Cavia porcellus SIRT5 – NAD-dependent protein deacylase sirtuin-5, mitochondrial

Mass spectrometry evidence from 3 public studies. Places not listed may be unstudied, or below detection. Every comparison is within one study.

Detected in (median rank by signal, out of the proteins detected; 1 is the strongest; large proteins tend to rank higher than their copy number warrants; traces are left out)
- cochlea | no. 470 of 1300 (1 study)
- choroid | no. 1100 of 6700 (1 study)
- sclera | no. 1200 of 6100 (1 study)
- retina | no. 1700 of 6600 (1 study)

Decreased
- aortic constriction plus isoproterenol heart failure vs sham control [left ventricle free wall of guinea pig hearts]: 1.6× (n=4)